== Tb927.5.2950, Component of motile flagella 3 in Trypanosoma brucei [Tb927.5.2950:mRNA-p1] ==

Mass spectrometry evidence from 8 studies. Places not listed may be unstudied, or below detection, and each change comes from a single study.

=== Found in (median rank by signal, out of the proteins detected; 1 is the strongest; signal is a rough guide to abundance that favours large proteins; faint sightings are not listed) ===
* bloodstream form  rank 840 of 3900 (1 study)
* cultured cells  rank 1400 of 3700 (4 studies, 600 to 1900)

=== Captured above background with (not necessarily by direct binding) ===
* PABP1-TurboID pull-down vs untagged wild-type control, in streptavidin pull-downs of biotinylated proteins from Trypanosoma brucei bloodstream-form cells: quantified only in PABP1 bait (n=3)
* TbVPS23 pull-down vs untagged control pull-down, in anti-GFP pull-downs from cryomilled Trypanosoma brucei cells: 7.9-fold (n=2)
* ALPH1-TurboID (endogenous) vs parental cells without TurboID, in streptavidin pull-downs from procyclic Trypanosoma brucei cells: quantified only in ALPH1 endogenous (n=2)